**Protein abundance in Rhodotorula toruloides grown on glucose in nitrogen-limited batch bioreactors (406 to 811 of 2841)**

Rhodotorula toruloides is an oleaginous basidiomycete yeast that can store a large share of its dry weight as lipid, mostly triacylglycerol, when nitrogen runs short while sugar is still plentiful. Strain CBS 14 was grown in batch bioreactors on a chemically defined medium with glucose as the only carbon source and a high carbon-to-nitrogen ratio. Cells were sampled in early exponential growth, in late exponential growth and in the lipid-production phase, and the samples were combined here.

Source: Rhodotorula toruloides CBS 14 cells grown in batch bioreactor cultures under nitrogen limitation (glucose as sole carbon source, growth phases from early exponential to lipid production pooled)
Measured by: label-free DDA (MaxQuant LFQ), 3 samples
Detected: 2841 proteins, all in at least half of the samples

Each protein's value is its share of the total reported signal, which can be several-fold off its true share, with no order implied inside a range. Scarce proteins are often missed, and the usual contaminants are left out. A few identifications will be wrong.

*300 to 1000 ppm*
INT6 (Eukaryotic translation initiation factor 3 subunit E) [M7WQJ2]
PIM1 (Lon protease homolog, mitochondrial) [M7X643]
RHTO_00027 (T-complex protein 1 subunit gamma) [M7XNV8]
RHTO_00143 (Aromatic amino acid aminotransferase I) [M7X6L8]
RHTO_00192 (Carboxypeptidase) [M7XPF5]
RHTO_00234 (Lupus La protein) [M7X651]
RHTO_00237 (Syntaxin 1B/2/3) [M7XPI5]
RHTO_00319 (Serine/threonine-protein phosphatase) [M7X6C2]
RHTO_00425 (Aspartate aminotransferase) [M7WZC3]
RHTO_00492 (RuvB-like helicase) [M7XQ67]
RHTO_00514 (Phosphoribosyl-ATP pyrophosphohydrolase / phosphoribosyl-AMP cyclohydrolase) [M7X6U2]
RHTO_00566 (Alkaline phosphatase D) [M7Y0N8]
RHTO_00592 (Uncharacterized protein) [M7XQH9]
RHTO_00612 (Coatomer subunit beta) [M7XQK1]
RHTO_00613 (Alpha-mannosidase) [M7X7W6]
RHTO_00694 (Fasciclin domain family protein) [M7WX33]
RHTO_00710 (Glutathione S-transferase) [M7WWF5]
RHTO_00775 (GNAT family acetyltransferase) [M7WWL5]
RHTO_01101 (Proton-dependent oligopeptide transporter, POT family) [M7WMX4]
RHTO_01102 (Ras-related protein Rap-11A) [M7XNX9]
RHTO_01168 (Cytochrome b5 type b (Outer mitochondrial membrane)) [M7XP32]
RHTO_01265 (NADH dehydrogenase (Ubiquinone) Fe-S protein 3) [M7WW22]
RHTO_01304 (Eukaryotic translation initiation factor 3 subunit F) [M7XE43]
RHTO_01356 (Oligopeptide transporter) [M7XD48]
RHTO_01402 (Nascent polypeptide-associated complex subunit beta) [M7WV92]
RHTO_01529 (alpha,alpha-trehalose-phosphate synthase (UDP-forming)) [M7XCG8]
RHTO_01560 (fumarate reductase (NADH)) [M7WUD3]
RHTO_01605 (Cytochrome c oxidase, subunit VIa) [M7WUI0]
RHTO_01638 (Cytochrome b-c1 complex subunit 8) [M7XN07]
RHTO_01680 (Ammonium transporter) [M7WUS1]
RHTO_01841 (Calcium calmodulin-dependent protein kinase) [M7WU19]
RHTO_01843 (20S proteasome subunit alpha 4) [M7WLJ5]
RHTO_01875 (Cytochrome b-c1 complex, subunit 10) [M7XCB4]
RHTO_01927 (Exportin-1) [M7WTP4]
RHTO_02079 (Adenylyl-sulfate kinase) [M7XM07]
RHTO_02102 (Actin lateral binding protein) [M7WT46]
RHTO_02209 (glutathione transferase) [M7WSC8]
RHTO_02301 (Glycoside hydrolase family 15 protein) [M7WSH8]
RHTO_02402 (cAMP-dependent protein kinase regulatory subunit) [M7WRV8]
RHTO_02453 (Mitochondrial import receptor subunit TOM40) [M7WK24]
RHTO_02497 (Hmg20b-like protein) [M7X9Y7]
RHTO_02743 (Ran GTPase-activating protein 1) [M7WWM6]
RHTO_02745 (ubiquitinyl hydrolase 1) [M7XM76]
RHTO_02815 (26S proteasome regulatory subunit 7 homolog) [M7XXT6]
RHTO_02839 (3-hydroxyisobutyryl-CoA hydrolase) [M7WWW6]
RHTO_02877 (T-complex protein 1 subunit alpha) [M7XMM3]
RHTO_02881 (T-complex protein 1 subunit delta) [M7XXZ4]
RHTO_02934 (Eukaryotic translation initiation factor 3 subunit L) [M7X4F4]
RHTO_02961 (Adenylyl cyclase-associated protein) [M7XY86]
RHTO_03027 (phosphoserine transaminase) [M7X5E3]
RHTO_03321 (Mitogen-activated protein kinase) [M7WIQ2]
RHTO_03331 (Uricase) [M7WIR6]
RHTO_03473 (3-hydroxyacyl-CoA-dehydrogenase, mitochondrial) [M7WIC5]
RHTO_03495 (Pentatricopeptide repeat protein) [M7X9A6]
RHTO_03548 (Coatomer subunit gamma) [M7WIH3]
RHTO_03695 (orotate phosphoribosyltransferase) [M7WQ31]
RHTO_03733 (Importin-95) [M7X928]
RHTO_03852 (Zip-like iron-zinc transporter) [M7X8Q2]
RHTO_03865 (Cytochrome P450, family 51 (Sterol 14-demethylase)) [M7WHV7]
RHTO_03866 (MICOS complex subunit MIC10) [M7XIR2]
RHTO_03906 (116 kDa u5 small nuclear ribonucleoprotein component) [M7XI91]
RHTO_03952 (Eukaryotic translation initiation factor 2 subunit gamma) [M7XID0]
RHTO_04065 (Glycogen [starch] synthase) [M7XI20]
RHTO_04067 (Eukaryotic peptide chain release factor GTP-binding subunit) [M7WPK3]
RHTO_04149 (Uncharacterized protein) [M7X7H5]
RHTO_04179 (Pre-mRNA-processing factor 19) [M7X7K9]
RHTO_04196 (Methylenetetrahydrofolate reductase (NADPH)) [M7WNN9]
RHTO_04213 (Tryptophan synthase) [M7XHQ6]
RHTO_04266 (MFS transporter, sugar:H+ symporter) [M7WGD5]
RHTO_04465 (glutamine--tRNA ligase) [M7X709]
RHTO_04519 (Cell division control protein Cdc12) [M7WFY9]
RHTO_04543 (Aldehyde dehydrogenase) [M7WMR7]
RHTO_04563 (Mitochondrial outer membrane translocase receptor TOM70) [M7WNG0]
RHTO_04583 (Survival factor 1) [M7X2S0]
RHTO_04660 (Rab family GTPase) [M7X2C5]
RHTO_04846 (Xanthine phosphoribosyltransferase) [M7WVP5]
RHTO_04871 (phenylalanine--tRNA ligase) [M7X2Z7]
RHTO_04875 (FAD binding domain protein) [M7X3M0]
RHTO_04891 (NADH dehydrogenase [ubiquinone] 1 alpha subcomplex subunit 4) [M7X319]
RHTO_04905 (NADH dehydrogenase (Ubiquinone) 1 alpha subcomplex 5) [M7X3Q0]
RHTO_04928 (eIF-2-alpha kinase activator GCN1) [M7XWZ2]
RHTO_04951 (Translation initiation factor eIF-4F) [M7X390]
RHTO_05003 (Small nuclear ribonucleoprotein Sm D2) [M7XX52]
RHTO_05024 (Methylenetetrahydrofolate dehydrogenase (NAD+)) [M7XLR5]
RHTO_05136 (Thiosulfate/3-mercaptopyruvate sulfurtransferase) [M7X693]
RHTO_05191 (alanine--glyoxylate transaminase) [M7X6H1]
RHTO_05208 (Cytochrome c) [M7WMJ7]
RHTO_05209 (Eukaryotic translation initiation factor 3 subunit H) [M7WFT8]
RHTO_05541 (Autophagic serine protease Alp2) [M7X568]
RHTO_05685 (DNA sliding clamp PCNA) [M7WLQ1]
RHTO_05715 (type I protein arginine methyltransferase) [M7WLS9]
RHTO_05727 (Xaa-Pro dipeptidase) [M7X4M5]
RHTO_05802 (Homoserine dehydrogenase) [M7WL24]
RHTO_05829 (Heterogeneous nuclear ribonucleoprotein M) [M7WDS9]
RHTO_05883 (T-complex protein 1 subunit eta) [M7WKA4]
RHTO_05913 (RuvB-like helicase) [M7WKD3]
RHTO_05956 (NADH:ubiquinone oxidoreductase 21kD subunit) [M7WKR6]
RHTO_05983 (Myosin regulatory light chain cdc4) [M7WDG6]
RHTO_05984 (Ribulose-phosphate 3-epimerase) [M7XEA2]
RHTO_05993 (glutamate-5-semialdehyde dehydrogenase) [M7WDH6]
RHTO_06010 (40S ribosomal protein s23) [M7X113]
RHTO_06022 (Translation initiation factor RLI1) [M7XUU6]
RHTO_06117 (Trehalose 6-P phosphatase, glycosyltransferase family 20 protein) [M7XV41]
RHTO_06158 (Proteasome subunit beta) [M7XJW0]
RHTO_06231 (NADH-cytochrome b5 reductase) [M7WUH8]
RHTO_06239 (NADH dehydrogenase (Ubiquinone) flavoprotein 2) [M7X2D0]
RHTO_06254 (histidinol-phosphate transaminase) [M7X2E6]
RHTO_06309 (NADPH--cytochrome P450 reductase) [M7X2J2]
RHTO_06311 (Ribose-5-phosphate isomerase) [M7WUP8]
RHTO_06326 (ornithine carbamoyltransferase) [M7WUR1]
RHTO_06331 (Actin cytoskeleton protein) [M7WUR7]
RHTO_06336 (Tubulin beta chain) [M7WUS2]
RHTO_06344 (Blue-light-inducible Bli-3 protein) [M7X207]
RHTO_06440 (ADP-ribosylation factor-like protein 8b) [M7WDB9]
RHTO_06445 (Ribonucleoside-diphosphate reductase) [M7WDC1]
RHTO_06525 (FACT complex subunit) [M7WKG7]
RHTO_06528 (GTP-binding protein ypt1) [M7XDY4]
RHTO_06591 (Metal ion binding protein) [M7X3K3]
RHTO_06622 (Single-stranded DNA binding protein) [M7WJI2]
RHTO_06664 (Vacuolar protein 8) [M7X374]
RHTO_06700 (Importin subunit alpha) [M7WJ97]
RHTO_06748 (Transcription regulator PAB1642) [M7XII4]
RHTO_06752 (Transcription factor (Snd1/p100)) [M7XTY9]
RHTO_06852 (26S proteasome regulatory subunit 6B homolog) [M7XU92]
RHTO_06933 (sphingolipid C(9)-methyltransferase) [M7XJ04]
RHTO_06994 (40S ribosomal protein S21) [M7X1F6]
RHTO_07146 (Mitochondrial ATPase, F1 complex, epsilon subunit) [M7WS69]
RHTO_07171 (Short-chain dehydrogenase/reductase SDR family protein) [M7WS89]
RHTO_07353 (Aspartate aminotransferase) [M7XIA6]
RHTO_07378 (Multifunctional fusion protein) [M7XID1]
RHTO_07747 (Alternative oxidase) [M7WQR0]
RHTO_07748 (Probable electron transfer flavoprotein subunit beta) [M7XRN2]
RHTO_07803 (Heat shock protein/chaperonin) [M7XRT0]
RHTO_07831 (GAMM1 protein) [M7WXZ3]
RHTO_07904 (T-complex protein 1 subunit zeta) [M7XS31]
RHTO_07915 (Amino acid transmembrane transporter) [M7XGP3]
RHTO_07923 (Probable electron transfer flavoprotein subunit alpha) [M7WR65]
RHTO_08022 (GrpE protein homolog) [M7XFQ7]
RHTO_08138 (Peptide chain release factor eRF subunit 1) [M7WY75]
RHTO_08151 (40S ribosomal protein s29) [M7XRG0]
TIF34 (Eukaryotic translation initiation factor 3 subunit I) [M7WRU4]
TSF1 (Elongation factor Ts, mitochondrial) [M7X7M2]

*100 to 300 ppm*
MDE1 (Methylthioribulose-1-phosphate dehydratase) [M7X5V2]
MEF1 (Elongation factor G, mitochondrial) [M7X2J1]
NAT10 (RNA cytidine acetyltransferase) [M7XE50]
RHTO_00008 (NIPSNAP family protein) [M7X659]
RHTO_00058 (Long-chain acyl-CoA synthetase) [M7X6B9]
RHTO_00076 (Actin binding protein) [M7XZA1]
RHTO_00085 (Mitochondrial pyruvate carrier) [M7WYF4]
RHTO_00107 (Myosin-1) [M7XP46]
RHTO_00205 (biotin synthase) [M7WYU1]
RHTO_00221 (histidine--tRNA ligase) [M7XZN3]
RHTO_00287 (UDP-N-acetylglucosamine diphosphorylase) [M7XPM3]
RHTO_00294 (Nonsense-mediated mRNA decay protein (Nmd5)) [M7X6A0]
RHTO_00368 (Poly(RC)-binding protein 2/3/4) [M7X786]
RHTO_00373 (L-xylulose reductase) [M7X791]
RHTO_00395 (Transcription regulator HTH, APSES-type) [M7WZ98]
RHTO_00397 (Acyl-CoA dehydrogenase) [M7XPW4]
RHTO_00408 (Proline iminopeptidase) [M7X7C0]
RHTO_00423 (Uncharacterized protein) [M7X7D0]
RHTO_00450 (glutathione transferase) [M7WZE5]
RHTO_00455 (NADH dehydrogenase (Ubiquinone) 1 beta subcomplex 8) [M7WZF0]
RHTO_00498 (Thioredoxin family protein) [M7X7J6]
RHTO_00505 (RNA polymerase II degradation factor 1) [M7WZJ8]
RHTO_00511 (Importin 9) [M7Y0H8]
RHTO_00519 (Nucleolar protein 2) [M7X6U9]
RHTO_00556 (Pyridoxine 4-dehydrogenase) [M7Y0M8]
RHTO_00557 (Class V myosin) [M7XQE0]
RHTO_00565 (Integral membrane protein) [M7WZR8]
RHTO_00609 (Ubiquitin-like domain-containing protein) [M7X753]
RHTO_00625 (Protein transport protein SEC24) [M7WW82]
RHTO_00661 (Zinc alcohol dehydrogenase) [M7WPB5]
RHTO_00719 (26S proteasome non-atpase regulatory subunit 3) [M7WX55]
RHTO_00722 (RNA helicase) [M7XQG0]
RHTO_00755 (Cytochrome c oxidase subunit 9, mitochondrial) [M7WWJ6]
RHTO_00759 (Guanylate kinase) [M7WX90]
RHTO_00809 (Macrofage activating glycoprotein) [M7WXD6]
RHTO_00819 (non-specific serine/threonine protein kinase) [M7WXE4]
RHTO_00820 (26S proteasome regulatory subunit 4 homolog) [M7WWQ5]
RHTO_00826 (DUF221 domain containing protein) [M7WPS8]
RHTO_00855 (Heterokaryon incompatibility Het-C family protein) [M7WWU9]
RHTO_00909 (Coatomer protein complex, subunit epsilon) [M7WWD0]
RHTO_00947 (U3 snoRNP-associated protein Rrp5) [M7XPQ5]
RHTO_00975 (Eukaryotic translation initiation factor 5B) [M7WVW4]
RHTO_00984 (MFS transporter) [M7WWM0]
RHTO_00987 (Chromatin remodelling complex ATPase chain ISW1) [M7XPW9]
RHTO_01032 (Proteasome subunit alpha type) [M7XQ05]
RHTO_01076 (Prolyl endopeptidase) [M7WP67]
RHTO_01162 (Golgi transport protein Sly1) [M7WN19]
RHTO_01208 (cyclin-dependent kinase) [M7XP66]
RHTO_01252 (sterol 22-desaturase) [M7WNB5]
RHTO_01338 (Profilin) [M7WUE8]
RHTO_01364 (NADH dehydrogenase (Ubiquinone) 1 alpha subcomplex subunit 2) [M7WMI1]
RHTO_01365 (Small nuclear ribonucleoprotein E) [M7XNF6]
RHTO_01401 (Peptide chain release factor 1) [M7XDA2]
RHTO_01493 (tRNA (Cytosine-5-)-methyltransferase) [M7WUV0]
RHTO_01527 (26S proteasome regulatory subunit RPN1) [M7WVJ4]
RHTO_01562 (Phosphatase 2a inhibitor i2pp2a) [M7WLW8]
RHTO_01625 (Acyl-CoA dehydrogenase) [M7WUJ6]
RHTO_01633 (Zinc-binding alcohol dehydrogenase) [M7XN01]
RHTO_01694 (Small nuclear ribonucleoprotein Sm D3) [M7XCW8]
RHTO_01735 (cysteine desulfurase) [M7WTT0]
RHTO_01739 (Stress-induced-phosphoprotein 1) [M7XM95]
RHTO_01790 (26S proteasome regulatory subunit rnp-8) [M7XC38]
RHTO_01826 (Probable quinone oxidoreductase) [M7WU06]
RHTO_01849 (Translation initiation factor eIF-5) [M7XMJ0]
RHTO_01906 (Het-c2 protein) [M7WU76]
RHTO_02062 (Succinate-semialdehyde dehydrogenase) [M7WSZ7]
RHTO_02094 (Proteasome subunit alpha type) [M7XM27]
RHTO_02105 (Dipeptidyl-peptidase V) [M7XBW2]
RHTO_02116 (Ribosomal protein L37) [M7WTR2]
RHTO_02129 (Zinc finger, ZPR1-type protein) [M7XM81]
RHTO_02150 (RAN protein binding protein) [M7WS36]
RHTO_02167 (Small ribosomal subunit protein mS29) [M7WKI1]
RHTO_02178 (26S proteasome regulatory subunit N7) [M7XAV4]
RHTO_02179 (26S proteasome non-atpase regulatory subunit 11) [M7WSC3]
RHTO_02309 (Orotidine 5'-phosphate decarboxylase) [M7XB86]
RHTO_02358 (ornithine aminotransferase) [M7XAJ6]
RHTO_02385 (thioredoxin-dependent peroxiredoxin) [M7XAL7]
RHTO_02388 (Importin-alpha export receptor) [M7WJX8]
RHTO_02468 (Uncharacterized protein) [M7WK35]
RHTO_02528 (Vesicle budding-related protein, protein transporter SEC13) [M7WRR0]
RHTO_02564 (Multifunctional tryptophan biosynthesis protein) [M7WRD1]
RHTO_02590 (Squalene synthase) [M7WJI1]
RHTO_02591 (ribose-phosphate diphosphokinase) [M7XKF0]
RHTO_02616 (O-acetylhomoserine aminocarboxypropyltransferase) [M7XKI3]
RHTO_02621 (Glucose-6-phosphate 1-epimerase) [M7XKI7]
RHTO_02645 (D-lactate dehydrogenase 2, mitochondrial) [M7WJN6]
RHTO_02730 (Anthranilate synthase component I) [M7XM58]
RHTO_02751 (Protein phosphatase 2 (Formerly 2A), regulatory subunit B) [M7X4I5]
RHTO_02821 (RAS small monomeric GTPase Rab6) [M7XMF9]
RHTO_02828 (mRNA processing-related protein) [M7X4R4]
RHTO_02917 (DNA polymerase phi subunit) [M7XMR4]
RHTO_02924 (Amidophosphoribosyltransferase) [M7X4E5]
RHTO_02927 (Pre-mRNA-splicing factor RSE1) [M7XMS6]
RHTO_02978 (Plasma membrane protein) [M7X5A2]
RHTO_03008 (Exodeoxyribonuclease III) [M7X5C8]
RHTO_03075 (Aryl-alcohol dehydrogenase) [M7WXL1]
RHTO_03085 (26S protease regulatory subunit S10B) [M7WXL9]
RHTO_03087 (13 kDa ribonucleoprotein-associated protein) [M7XN72]
RHTO_03106 (Cell division control protein 42) [M7XYK4]
RHTO_03120 (Mitochondrial proton/calcium exchanger protein) [M7WXQ2]
RHTO_03121 (Cell division control protein Cdc10) [M7XYL6]
RHTO_03220 (Mitochondrial ribosomal small-subunit protein Mrp51) [M7X575]
RHTO_03327 (Oxysterol-binding protein) [M7XJR6]
RHTO_03328 (Nucleosome binding protein (Nhp6a)) [M7X9L2]
RHTO_03335 (Fps/Fes/Fer/CIP4-like and SAFF domain-containing protein) [M7WQR1]
RHTO_03358 (NADH-ubiquinone oxidoreductase B14 subunit) [M7X9N9]
RHTO_03362 (Conserved oligomeric Golgi complex subunit 7) [M7XJV4]
RHTO_03385 (Sugar phosphate phosphatase) [M7WQV4]
RHTO_03436 (Actin-related protein 2/3 complex subunit 5) [M7WJ39]
RHTO_03457 (von Willebrand factor, type A domain containing protein) [M7XK44]
RHTO_03459 (26S proteasome regulatory subunit N9) [M7WRM9]
RHTO_03491 (Proteasome subunit alpha type) [M7WQW0]
RHTO_03507 (Isocitrate lyase) [M7WQF1]
RHTO_03515 (non-specific serine/threonine protein kinase) [M7X9C2]
RHTO_03558 (Proteophosphoglycan ppg4) [M7WIH9]
RHTO_03559 (S-(hydroxymethyl)glutathione dehydrogenase) [M7XJI6]
RHTO_03563 (Splicing factor 3B subunit 1) [M7WII3]
RHTO_03568 (Cytoskeleton assembly control protein Sla2) [M7WII9]
RHTO_03633 (Coatomer subunit delta) [M7WQD1]
RHTO_03653 (3'(2'),5'-bisphosphate nucleotidase) [M7X8V9]
RHTO_03656 (von Willebrand factor, type A domain containing protein) [M7WI10]
RHTO_03678 (DNA-directed RNA polymerase) [M7X8Y2]
RHTO_03712 (Sugar phosphate phosphatase) [M7XJ27]
RHTO_03731 (Mitochondrial 2-oxodicarboxylate carrier) [M7WI80]
RHTO_03739 (DNA-directed RNA polymerases I and III subunit RPAC1) [M7WQ81]
RHTO_03742 (MICOS complex subunit) [M7XJ61]
RHTO_03756 (Ubiquitin carboxyl-terminal hydrolase) [M7WIA6]
RHTO_03795 (Malic enzyme) [M7WHN9]
RHTO_03874 (Gly-Xaa carboxypeptidase) [M7WPU1]
RHTO_03919 (Actin-related protein 2) [M7WPT6]
RHTO_04063 (Xaa-Pro aminopeptidase) [M7WP02]
RHTO_04068 (Sm protein B) [M7WP05]
RHTO_04088 (Uncharacterized protein) [M7WP23]
RHTO_04091 (V-type H+-transporting ATPase subunit E) [M7X825]
RHTO_04103 (Glutamate pyruvate transaminase) [M7WP35]
RHTO_04109 (S-formylglutathione hydrolase) [M7WH87]
RHTO_04141 (Thyroid adenoma-associated protein-like protein) [M7WNH2]
RHTO_04157 (Tetratricopeptide repeat containing protein) [M7WGQ5]
RHTO_04173 (Phosphoribosylaminoimidazole-succinocarboxamide synthase) [M7XHL0]
RHTO_04183 (Serine/threonine-protein phosphatase 2A activator) [M7XHM1]
RHTO_04328 (ribose-phosphate diphosphokinase) [M7XHB5]
RHTO_04411 (Guanine nucleotide binding protein (G protein), alpha o polypeptide) [M7WNJ4]
RHTO_04434 (2-deoxyglucose-6-phosphatase) [M7XH17]
RHTO_04436 (NADH-ubiquinone oxidoreductase 21 kDa subunit) [M7WNL4]
RHTO_04447 (Phenylalanine--tRNA ligase, mitochondrial) [M7WMZ5]
RHTO_04473 (Protein transport protein SEC61 subunit alpha) [M7WGB6]
RHTO_04535 (20S proteasome subunit alpha 3) [M7XGU4]
RHTO_04564 (Zinc finger, PHD-type protein) [M7WMT3]
RHTO_04588 (Mitochondrial import inner membrane translocase subunit TIM44) [M7X2S6]
RHTO_04602 (Phytoene desaturase) [M7XKL7]
RHTO_04622 (Mannose-6-phosphate isomerase) [M7XW21]
RHTO_04627 (Mitochondrial import inner membrane translocase subunit) [M7XW26]
RHTO_04678 (RNA helicase) [M7XKT9]
RHTO_04727 (MFS transporter, siderochrome-iron transporter) [M7XWC1]
RHTO_04742 (Flavin reductase-like, FMN-binding domain containing protein) [M7XWD5]
RHTO_04809 (Kynurenine/2-aminoadipate aminotransferase) [M7X3E9]
RHTO_04843 (Zinc metalloprotease) [M7XLA9]
RHTO_04922 (Mitochondrial ornithine transporter) [M7WVZ8]
RHTO_04924 (Eukaryotic translation initiation factor 2A) [M7XLJ5]
RHTO_04933 (Thioredoxin-like fold domain protein) [M7XWZ6]
RHTO_04939 (Heat shock protein Hsp90) [M7XLK7]
RHTO_04955 (amidase) [M7X3W3]
RHTO_04980 (Carbonic anhydrase) [M7X3Y4]
RHTO_05007 (Mitochondrial carrier protein, succinate:fumarate antiporter) [M7WW62]
RHTO_05017 (AFG3 family protein) [M7WW72]
RHTO_05039 (Glycogen debranching enzyme) [M7XLS6]
RHTO_05075 (Protein transport protein SEC31) [M7X458]
RHTO_05093 (MFS transporter) [M7XXC3]
RHTO_05127 (G-protein complex alpha subunit) [M7WMW2]
RHTO_05134 (Arginine biosynthesis bifunctional protein ArgJ, mitochondrial) [M7WFJ0]
RHTO_05138 (isopentenyl-diphosphate Delta-isomerase) [M7WMC4]
RHTO_05149 (adenine phosphoribosyltransferase) [M7WFK5]
RHTO_05161 (RNA-binding protein 8A) [M7X6C3]
RHTO_05198 (Peptidyl-prolyl cis-trans isomerase) [M7WMJ0]
RHTO_05200 (NAD dependent oxidoreductase) [M7XGM1]
RHTO_05219 (Monothiol glutaredoxin-5) [M7WFU6]
RHTO_05228 (SCP2 sterol-binding domain containing protein) [M7WML5]
RHTO_05244 (NADH-ubiquinone oxidoreductase) [M7WM06]
RHTO_05270 (NADH dehydrogenase (Ubiquinone) Fe-S protein 8) [M7WFA3]
RHTO_05318 (Homoaconitase, mitochondrial) [M7WMT2]
RHTO_05338 (Pumilio RNA binding protein) [M7WLM7]
RHTO_05345 (RNA helicase) [M7XFQ9]
RHTO_05354 (Polyadenylate-binding protein) [M7WEY0]
RHTO_05496 (Signal sequence receptor alpha chain) [M7XFM3]
RHTO_05546 (Importin beta-2 subunit) [M7X569]
RHTO_05571 (aspartyl aminopeptidase) [M7X586]
RHTO_05591 (BAR domain protein) [M7X5A4]
RHTO_05621 (Small nuclear ribonucleoprotein Sm D1) [M7WKY0]
RHTO_05635 (Transcription factor) [M7WLH7]
RHTO_05689 (C6 transcription factor) [M7X541]
RHTO_05705 (dynamin GTPase) [M7WLR9]
RHTO_05728 (26S proteasome regulatory subunit N5) [M7WL93]
RHTO_05737 (Galactokinase) [M7X4N6]
RHTO_05801 (Protein transport protein SEC23) [M7X4F7]
RHTO_05842 (Golgi matrix protein) [M7WL60]
RHTO_05870 (26S proteasome regulatory subunit N10) [M7XEB5]
RHTO_05876 (Maleylacetoacetate isomerase) [M7X492]
RHTO_06005 (Diphosphomevalonate decarboxylase) [M7X109]
RHTO_06016 (MFS monosaccharide transporter) [M7WTU3]
RHTO_06060 (UV excision repair protein RAD23) [M7X161]
RHTO_06068 (Succinate dehydrogenase [ubiquinone] iron-sulfur subunit, mitochondrial) [M7XJJ4]
RHTO_06092 (Translation initiation factor eIF-2 beta subunit) [M7XV13]
RHTO_06125 (Succinyl-CoA:3-ketoacid-coenzyme A transferase) [M7X1C7]
RHTO_06168 (methionine--tRNA ligase) [M7XJX2]
RHTO_06193 (Peroxidase) [M7XK01]
RHTO_06199 (Ribosomal protein/NADH dehydrogenase domain-containing protein) [M7X266]
RHTO_06224 (26S proteasome regulatory subunit 8 homolog) [M7X296]
RHTO_06289 (lactoylglutathione lyase) [M7X2H6]
RHTO_06380 (NADPH2 dehydrogenase) [M7X236]
RHTO_06393 (Arp2/3 complex 34 kDa subunit) [M7WKK5]
RHTO_06410 (Inorganic phosphate transporter) [M7WD95]
RHTO_06415 (Cytochrome c oxidase subunit) [M7WD99]
RHTO_06442 (26S non-ATPase regulatory subunit) [M7X414]
RHTO_06536 (Coatomer subunit beta') [M7WKA2]
RHTO_06548 (Vesicular-fusion protein SEC18) [M7WD04]
RHTO_06581 (Multifunctional beta-oxidation protein) [M7X3J1]
RHTO_06596 (Inositol/phosphatidylinositol phosphatase) [M7X3K9]
RHTO_06630 (Clathrin-coated vesicle protein) [M7WJE2]
RHTO_06672 (Cullin-associated NEDD8-dissociated protein 1) [M7WCM1]
RHTO_06702 (26S proteasome regulatory subunit 6A) [M7XD58]
RHTO_06727 (20S proteasome subunit alpha 6) [M7XTV9]
RHTO_06820 (NADH dehydrogenase [ubiquinone] 1 beta subcomplex subunit 9) [M7X0F7]
RHTO_06850 (Iron-sulfur cluster assembly protein) [M7X0I3]
RHTO_06854 (Superoxide dismutase, Fe-Mn family) [M7X136]
RHTO_06898 (Proteasome subunit alpha type) [M7XIX9]
RHTO_06926 (PH domain containing protein) [M7WTH2]
RHTO_07000 (DnaJ family protein) [M7X0V7]
RHTO_07024 (Nascent polypeptide-associated complex subunit alpha) [M7X1I2]
RHTO_07027 (NADH dehydrogenase [ubiquinone] 1 alpha subcomplex subunit) [M7XUQ1]
RHTO_07099 (DUF336 domain protein) [M7WZV1]
RHTO_07186 (26S proteasome non-atpase regulatory subunit 8) [M7WSA2]
RHTO_07261 (Acyl-CoA thioester hydrolase) [M7WSH6]
RHTO_07269 (Clathrin light chain) [M7X0A1]
RHTO_07303 (U2 small nuclear ribonucleoprotein A') [M7XI48]
RHTO_07304 (Septin AspB) [M7X0D3]
RHTO_07319 (BAR adaptor protein Hob3) [M7X0E8]
RHTO_07354 (Eukaryotic translation initiation factor 2 subunit alpha) [M7X0I8]
RHTO_07472 (Nucleoprotein TPR) [M7WZ66]
RHTO_07516 (FACT complex subunit POB3) [M7XH21]
RHTO_07596 (Cofilin) [M7XHB6]
RHTO_07601 (Vesicle-associated membrane protein-associated protein B) [M7XHC0]
RHTO_07607 (protein-serine/threonine phosphatase) [M7WZM7]
RHTO_07616 (EXTL3, alpha-1,4-N-acetylglucosaminyltransferase, glycosyltransferase family 64 protein) [M7XHC9]
RHTO_07626 (Ribosomal protein L1 superfamily protein) [M7XHD7]
RHTO_07649 (glycerol kinase) [M7WRY8]
RHTO_07673 (Beta-ala-his dipeptidase) [M7WZ31]
RHTO_07678 (V-type proton ATPase subunit H) [M7WZ34]
RHTO_07690 (Nuclear segregation protein Bfr1) [M7WYA2]
RHTO_07700 (Mannosylglycerate hydrolase MGH1-like glycoside hydrolase domain-containing protein) [M7WYB0]
RHTO_07721 (Rho GTPase) [M7WXQ3]
RHTO_07729 (H/ACA ribonucleoprotein complex subunit 2) [M7XG83]
RHTO_07795 (Mitochondrial import receptor subunit TOM20) [M7WYJ5]
RHTO_07863 (NADH dehydrogenase [ubiquinone] iron-sulfur protein 4, mitochondrial) [M7WR11]
RHTO_07920 (Regulator of chromosome condensation) [M7XGP9]
RHTO_08031 (Septin) [M7XR30]
RHTO_08033 (Protein YOP1) [M7WXV1]
RHTO_08047 (Ras-related protein Rab-8A) [M7XFS8]
RHTO_08050 (Arsenite transmembrane-transporting ATPase) [M7WQ95]
RHTO_08068 (Ras-related protein Rab-7A) [M7WXY7]
RHTO_08115 (HECT-type E3 ubiquitin transferase) [M7WQH5]
RHTO_08131 (Short-chain dehydrogenase/reductase SDR family protein) [M7XRE2]
RHTO_08139 (Tryptophan--tRNA ligase, cytoplasmic) [M7WXK0]
SEY1 (GTP-binding protein Sey1) [M7XQN3]
TIF35 (Eukaryotic translation initiation factor 3 subunit G) [M7X7Y2]